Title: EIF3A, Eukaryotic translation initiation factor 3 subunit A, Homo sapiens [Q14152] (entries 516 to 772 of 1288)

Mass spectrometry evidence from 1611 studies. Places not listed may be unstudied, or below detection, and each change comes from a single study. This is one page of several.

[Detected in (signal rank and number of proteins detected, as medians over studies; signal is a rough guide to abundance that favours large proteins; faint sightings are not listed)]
• iPSC-derived cortical neurons | no. 550 of 5500 (2 studies, 280 to 810)
• BT12 cells | no. 360 of 2400 (1 study)
• epidermis | no. 340 of 2100 (4 studies, 160 to 610)
• CD8+ CAR-T cells | no. 590 of 6400 (1 study)
• honeycomb cyst airway | no. 440 of 3500 (1 study)
• iPSC-derived cardiomyocytes | no. 510 of 4600 (8 studies, middle half 380 to 660)
• iPSC-derived astrocytes | no. 620 of 6800 (4 studies, 290 to 910)
• HEL cells | no. 550 of 5500 (1 study)
• SCC-25 cells | no. 430 of 3300 (1 study)
• neuroblastoma cells | no. 390 of 2700 (2 studies, 78 to 700)
• pancreatic tumor | no. 540 of 5100 (4 studies, 320 to 740)
• neural progenitor cells | no. 470 of 4000 (6 studies, 360 to 680)
• THP-1 macrophages | no. 480 of 4000 (10 studies, middle half 300 to 870)
• colon mucosa | no. 460 of 3700 (4 studies, 430 to 590)
• RCC4 cells | no. 600 of 6300 (1 study)
• myospheres | no. 380 of 2500 (1 study)
• SK-MEL-2 cells | no. 620 of 6600 (1 study)
• kidney cortex | no. 430 of 3100 (3 studies, 220 to 910)
• macrophages | no. 460 of 3600 (2 studies, 380 to 530)
• SUP-T1 cells | no. 400 of 2700 (2 studies, 260 to 540)
• SU-DIPGXIII cells | no. 390 of 2600 (1 study)
• MRC-5 cells | no. 380 of 2400 (2 studies, 250 to 510)
• vertebra bone marrow | no. 570 of 5400 (1 study)
• vertebra | no. 590 of 5700 (1 study)
• HD-MB03 cells | no. 510 of 4300 (2 studies, 400 to 620)
• cerebral organoids | no. 570 of 5400 (9 studies, middle half 360 to 780)
• neural stem cells | no. 720 of 8400 (2 studies, 690 to 750)
• MCF10A cells | no. 460 of 3400 (11 studies, middle half 250 to 590)
• exocrine pancreas | no. 600 of 5800 (2 studies, 430 to 770)
• H1944 cells | no. 410 of 2700 (1 study)
• brain endothelial cells | no. 730 of 8500 (1 study)
• bone marrow mesenchymal stromal cells | no. 550 of 4800 (2 studies, 330 to 770)
• chronic lymphocytic leukemia cells | no. 490 of 3800 (3 studies, 230 to 610)
• OVCAR-3 cells | no. 680 of 7300 (3 studies, 430 to 970)
• iris | no. 420 of 2800 (1 study)
• proximal tubular epithelial cells | no. 640 of 6400 (1 study)
• intestinal organoids | no. 280 of 1200 (2 studies, 270 to 290)
• NCI-H1975 cells | no. 600 of 5500 (2 studies, 98 to 1100)
• colorectal tumor | no. 520 of 4000 (5 studies, 410 to 1200)
• HFE145 cells | no. 400 of 2400 (1 study)
• intestinal organoid monolayers (Homo sapiens with microbial community) | no. 650 of 6300 (1 study)
• ReN-derived astrocytes | no. 400 of 2300 (1 study)
• adrenal gland | no. 660 of 6300 (3 studies, 590 to 1300)
• RT-112 cells | no. 420 of 2600 (2 studies, 66 to 780)
• skeletal muscle myotubes | no. 490 of 3400 (2 studies, 290 to 680)
• induced neurons | no. 640 of 5900 (5 studies, 190 to 820)
• uterine fluid | no. 410 of 2400 (1 study)
• kidney endothelial cells | no. 770 of 8500 (1 study)
• granulosa cells | no. 530 of 4000 (4 studies, 290 to 950)
• gingival fibroblasts (Homo sapiens with Human alphaherpesvirus 1) | no. 600 of 5200 (1 study)
• HBLAK cells | no. 410 of 2400 (1 study)
• decidua | no. 370 of 1900 (1 study)
• NUGC cells | no. 400 of 2200 (1 study)
• entorhinal cortex | no. 590 of 4800 (1 study)
• 143B cells | no. 570 of 4500 (1 study)
• skin fibroblasts | no. 530 of 3900 (10 studies, middle half 360 to 800)
• Caki-2 cells | no. 390 of 2100 (2 studies, 230 to 550)
• MDA-MB-415 cells | no. 540 of 4000 (1 study)
• H460 cells | no. 600 of 4800 (2 studies, 500 to 690)
• skin dermal-epidermal junction | no. 260 of 920 (1 study)
• breast tumor | no. 520 of 3700 (8 studies, middle half 450 to 630)
• JHOC-5 cells | no. 720 of 6900 (2 studies, 650 to 780)
• SiHa cells | no. 330 of 1400 (1 study)
• BE(2)-C cells | no. 640 of 5400 (2 studies, 520 to 760)
• 3D bone model | no. 500 of 3300 (1 study)
• transplanted colon organoids | no. 600 of 4700 (1 study)
• cardiac organoids | no. 640 of 5200 (2 studies, 490 to 790)
• patient-derived glioblastoma cells | no. 560 of 4100 (1 study)
• colorectal cancer organoids | no. 600 of 4600 (4 studies, 110 to 640)
• pancreatic stellate cells | no. 460 of 2800 (2 studies, 440 to 480)
• MFM223 and MDA-MB-231 cells | no. 740 of 6900 (1 study)
• A431 cells | no. 700 of 6200 (4 studies, 250 to 1200)
• prostate cancer organoids | no. 750 of 7100 (1 study)
• LPS141 cells | no. 730 of 6600 (1 study)
• Huh7 xenograft tumor (Homo sapiens with Mus musculus) | no. 590 of 4400 (1 study)
• lung endothelial cells | no. 820 of 8500 (1 study)
• LP-1 cells | no. 800 of 8100 (1 study)
• spleen | no. 510 of 3200 (1 study)
• colon organoids | no. 520 of 3300 (3 studies, 74 to 1000)
• paraganglioma | no. 530 of 3500 (1 study)
• colon goblet cells | no. 740 of 6800 (1 study)
• skin organoid epidermis | no. 760 of 7100 (1 study)
• breast milk | no. 200 of 460 (1 study)
• endothelial colony forming cells | no. 830 of 8300 (1 study)
• placental villi | no. 520 of 3200 (1 study)
• AGS cells | no. 660 of 5300 (3 studies, 390 to 860)
• leukemic stem/progenitor cells | no. 810 of 7800 (1 study)
• NCI-H660 cells | no. 900 of 9500 (1 study)
• IGROV1 cells | no. 660 of 5200 (1 study)
• NIH:OVCAR-3 cells | no. 660 of 4900 (1 study)
• SK-BR-3 cells | no. 700 of 5600 (3 studies, 160 to 780)
• prostate cancer cells | no. 630 of 4500 (4 studies, 400 to 980)
• monocytes | no. 510 of 2900 (4 studies, 280 to 960)
• OVSAHO cells | no. 670 of 5000 (1 study)
• placental villi (Homo sapiens with Zika virus) | no. 540 of 3200 (1 study)
• hippocampal graft (Homo sapiens with Mus musculus) | no. 830 of 7600 (1 study)
• esophagus | no. 500 of 2800 (6 studies, 110 to 630)
• mobilized peripheral blood CD34+ cells | no. 880 of 8300 (1 study)
• Merkel cell carcinoma xenograft tumor (Homo sapiens with Mus musculus) | no. 1000 of 11000 (1 study)
• skull bone marrow | no. 640 of 4300 (1 study)
• liver spheroids | no. 590 of 3700 (2 studies, 350 to 830)
• epidermis of skin equivalent | no. 590 of 3700 (1 study)
• liver endothelial cells | no. 900 of 8400 (1 study)
• iPSC-derived microglia | no. 790 of 6500 (3 studies, 280 to 1000)
• blood outgrowth endothelial cells | no. 890 of 8300 (1 study)
• SK-N-BE(2)-C cells | no. 680 of 4700 (1 study)
• kidney tubules | no. 690 of 5000 (1 study)
• pancreatic ductal adenocarcinoma xenograft (Homo sapiens with Mus musculus) | no. 520 of 2800 (1 study)
• coronary artery endothelial cells | no. 620 of 3900 (4 studies, 150 to 1200)
• glioblastoma cells | no. 600 of 3600 (7 studies, 100 to 1200)
• MKN45 cells | no. 500 of 2400 (1 study)
• pancreatic tumor epithelium | no. 570 of 3200 (1 study)
• colon | no. 670 of 4300 (9 studies, middle half 440 to 770)
• skin | no. 600 of 3400 (11 studies, middle half 530 to 740)
• prostate tumor xenograft | no. 400 of 1500 (1 study)
• cardiac endothelial cells | no. 940 of 8400 (1 study)
• articular chondrocytes | no. 880 of 7200 (1 study)
• jejunal enteroids | no. 850 of 6700 (1 study)
• small airway | no. 540 of 2600 (1 study)
• BEAS-2B cells | no. 520 of 2500 (3 studies, 510 to 810)
• IMR-90 cells | no. 900 of 7500 (1 study)
• cardiac fibroblasts | no. 590 of 3200 (2 studies, 300 to 890)
• skin tumor | no. 850 of 6500 (1 study)
• bone marrow | no. 650 of 3800 (2 studies, 470 to 830)
• colorectal adenoma | no. 760 of 5200 (2 studies, 610 to 900)
• proximal colon | no. 420 of 1600 (1 study)
• bone marrow mesenchymal progenitor cells | no. 620 of 3500 (1 study)
• HSC-6 cells | no. 600 of 3200 (1 study)
• CD8+ T cell clones | no. 570 of 2800 (1 study)
• CaOV3 cells | no. 760 of 5000 (1 study)
• distal colon | no. 420 of 1600 (1 study)
• esophageal epithelium | no. 540 of 2500 (1 study)
• epidermal keratinocytes | no. 580 of 2900 (3 studies, 510 to 630)
• iPSC-derived macrophages | no. 720 of 4500 (4 studies, 330 to 1100)
• SNU-387 cells | no. 860 of 6300 (2 studies, 580 to 1100)
• MUTZ-3 cells | no. 700 of 4200 (1 study)
• thyroid gland | no. 680 of 4000 (3 studies, 600 to 770)
• LX-2 cells | no. 930 of 7300 (2 studies, 880 to 970)
• muscle-tendon tissue | no. 600 of 3000 (1 study)
• mature monocyte-derived dendritic cells | no. 670 of 3800 (1 study)
• hair shaft | no. 230 of 440 (1 study)
• left atrium | no. 790 of 5300 (1 study)
• brown adipocytes | no. 600 of 3100 (1 study)
• hepatocytes | no. 650 of 3500 (7 studies, 440 to 1100)
• liver microtissues | no. 400 of 1300 (1 study)
• H1975 cells | no. 600 of 3000 (1 study)
• lung | no. 620 of 3200 (10 studies, middle half 480 to 1100)
• skull | no. 720 of 4200 (2 studies, 670 to 770)
• liver metastasis | no. 930 of 7000 (1 study)
• ileum | no. 660 of 3500 (1 study)
• adipocytes | no. 680 of 3700 (2 studies, 240 to 1100)
• bile duct | no. 760 of 4600 (1 study)
• iPSC-derived midbrain progenitor cells | no. 920 of 6700 (1 study)
• reticulocytes | no. 380 of 1200 (1 study)
• synovial fibroblasts | no. 720 of 4100 (2 studies, 310 to 1100)
• heart left ventricle | no. 620 of 3100 (5 studies, 330 to 1100)
• soleus muscle | no. 780 of 4700 (2 studies, 720 to 830)
• HMEC-1 cells | no. 660 of 3300 (1 study)
• cardiac microtissue | no. 650 of 3300 (1 study)
• choroid plexus organoids | no. 910 of 6300 (1 study)
• tumor interstitial fluid | no. 540 of 2200 (1 study)
• pheochromocytoma cells | no. 690 of 3600 (1 study)
• upper respiratory tract swabs (Homo sapiens with Severe acute respiratory syndrome coronavirus 2) | no. 400 of 1200 (1 study)
• endometrial stromal cells | no. 410 of 1300 (1 study)
• dentate gyrus | no. 800 of 4900 (1 study)
• teratoma | no. 670 of 3400 (1 study)
• ventricular zone | no. 580 of 2600 (1 study)
• adipose-derived stem cells | no. 640 of 3100 (1 study)
• mature monocyte-derived dendritic cells (Homo sapiens with human herpesvirus 1) | no. 710 of 3800 (1 study)
• BeWo b30 cells | no. 740 of 4000 (1 study)
• SCC13 cells | no. 770 of 4400 (1 study)
• HK-2 cells | no. 790 of 4600 (2 studies, 490 to 1100)
• sputum | no. 550 of 2200 (2 studies, 120 to 980)
• mammary gland | no. 360 of 950 (1 study)
• monocyte-derived macrophages | no. 730 of 3900 (10 studies, middle half 340 to 1000)
• naive B cells | no. 680 of 3300 (2 studies, 240 to 1100)
• microglia | no. 1000 of 7200 (1 study)
• cortical neurons | no. 550 of 2200 (1 study)
• colon submucosa/wall | no. 650 of 3000 (1 study)
• mature monocyte-derived dendritic cells (Homo sapiens with human herpesvirus 2) | no. 740 of 3800 (1 study)
• monocytes (Homo sapiens with Zika virus) | no. 640 of 2800 (1 study)
• OV231 cells | no. 1000 of 7200 (1 study)
• melanoma tumor | no. 630 of 2700 (1 study)
• 1411H cells | no. 550 of 2100 (1 study)
• sonicate fluid | no. 640 of 2700 (1 study)
• liver | no. 840 of 4700 (21 studies, middle half 640 to 1100)
• neuroepithelial stem cells | no. 700 of 3200 (1 study)
• B cells | no. 670 of 2900 (3 studies, 130 to 1000)
• epithelium overlying fibroblastic foci | no. 620 of 2500 (1 study)
• embryo | no. 430 of 1200 (1 study)
• frontal lobe | no. 680 of 3000 (1 study)
• monocyte-derived mature dendritic cells (Homo sapiens with Human alphaherpesvirus 2) | no. 780 of 3900 (1 study)
• pancreatic ductal adenocarcinoma cells | no. 470 of 1400 (1 study)
• maternal-fetal contact region | no. 440 of 1200 (1 study)
• KURAMOCHI cells | no. 900 of 5100 (1 study)
• SNU-475 cells | no. 410 of 1000 (1 study)
• glioblastoma tumor | no. 720 of 3100 (1 study)
• Huh-7 Lunet cells | no. 670 of 2700 (1 study)
• oral squamous cell carcinoma | no. 880 of 4600 (1 study)
• monocyte-derived mature dendritic cells | no. 810 of 3900 (1 study)
• thoracic aorta | no. 1100 of 6800 (1 study)
• monocyte-derived mature dendritic cells (Homo sapiens with Human alphaherpesvirus 1) | no. 820 of 3900 (1 study)
• HCC1937 cells | no. 840 of 4100 (1 study)
• carotid atherosclerotic plaque | no. 880 of 4400 (1 study)
• Purkinje cells | no. 770 of 3400 (1 study)
• carotid artery | no. 620 of 2200 (1 study)
• adrenal medulla | no. 650 of 2400 (1 study)
• left ventricle | no. 950 of 5000 (5 studies, 760 to 1800)
• IMR-32 cells | no. 760 of 3200 (1 study)
• air-liquid interface bronchial epithelial cultures (Homo sapiens with Rhinovirus C) | no. 590 of 1900 (1 study)
• hepatocyte spheroids | no. 760 of 3200 (3 studies, 640 to 990)
• MDA-MB-436 cells | no. 550 of 1600 (1 study)
• visceral adipose tissue | no. 670 of 2400 (2 studies)
• ovary | no. 830 of 3600 (2 studies, 760 to 900)
• glomeruli | no. 860 of 3800 (2 studies, 690 to 1000)
• kidney organoids | no. 860 of 3800 (2 studies, 770 to 950)
• stratum corneum | no. 830 of 3500 (1 study)
• blood platelets | no. 790 of 3200 (3 studies, 590 to 1200)
• NUGC-4 cells | no. 680 of 2300 (1 study)
• gastric tumor tissue | no. 540 of 1500 (1 study)
• blood neutrophils | no. 830 of 3500 (10 studies, middle half 350 to 1100)
• dermis | no. 710 of 2500 (2 studies, 670 to 740)
• anterior lens capsule | no. 1000 of 5500 (1 study)
• white matter | no. 850 of 3600 (3 studies, 740 to 1600)
• pancreatic cancer cell lines | no. 840 of 3500 (1 study)
• neutrophils | no. 760 of 2900 (5 studies, 380 to 1400)
• QH cells | no. 850 of 3500 (1 study)
• cortical plate | no. 730 of 2600 (1 study)
• terminal ileum | no. 560 of 1500 (1 study)
• cytotrophoblast progenitor cells | no. 780 of 2900 (1 study)
• lung adenocarcinoma cells | no. 1200 of 7100 (2 studies, 850 to 1600)
• trigeminal ganglion | no. 690 of 2300 (1 study)
• jejunal mucosa | no. 1200 of 6400 (1 study)
• lens | no. 460 of 980 (1 study)
• iPSC-derived dopaminergic neurons | no. 1400 of 8800 (1 study)
• EBC-1 cells | no. 1000 of 5000 (2 studies, 930 to 1100)
• SK-MEL-147 cells | no. 1300 of 8000 (1 study)
• MCF7-TR cells | no. 520 of 1300 (1 study)
• mitral valve | no. 810 of 3000 (1 study)
• sperm | no. 950 of 4000 (7 studies, 150 to 1700)
• HCT-15 cells | no. 1100 of 5900 (2 studies, 320 to 2000)
• endometrium | no. 940 of 4000 (1 study)
• thyroid | no. 680 of 2100 (2 studies, 290 to 1100)
• lung airway cells | no. 580 of 1500 (1 study)
• oral squamous cell carcinoma tissue | no. 630 of 1700 (1 study)
• brain | no. 1000 of 4500 (4 studies, 410 to 1800)
• breast | no. 790 of 2600 (5 studies, 170 to 840)
• olfactory mucosa | no. 890 of 3300 (1 study)
• HCC38 cells | no. 480 of 960 (1 study)
• hippocampus | no. 1000 of 4200 (3 studies, 420 to 1500)
• prostate | no. 780 of 2500 (4 studies, 350 to 1100)
• HGEK-16 gingival keratinocytes (Homo sapiens with Aggregatibacter actinomycetemcomitans) | no. 900 of 3300 (1 study)
• menstrual blood-derived mesenchymal stem cells | no. 560 of 1300 (1 study)
• primary hepatocytes | no. 1100 of 4900 (3 studies)
• pancreatic β-like cell spheroids | no. 760 of 2400 (1 study)
• adipose tissue mast cells | no. 860 of 3000 (1 study)
• BLM cells | no. 1400 of 7700 (1 study)